## MG O-18:4

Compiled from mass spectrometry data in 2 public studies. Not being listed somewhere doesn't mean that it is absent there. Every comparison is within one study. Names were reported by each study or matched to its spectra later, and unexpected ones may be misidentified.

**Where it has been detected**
frontal cortex (Homo sapiens); 1 study
liver (Mus musculus); 1 study
brain (Mus musculus); 1 study

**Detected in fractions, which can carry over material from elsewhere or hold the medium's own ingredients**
frontal cortex, extracellular vesicles (Homo sapiens); 1 study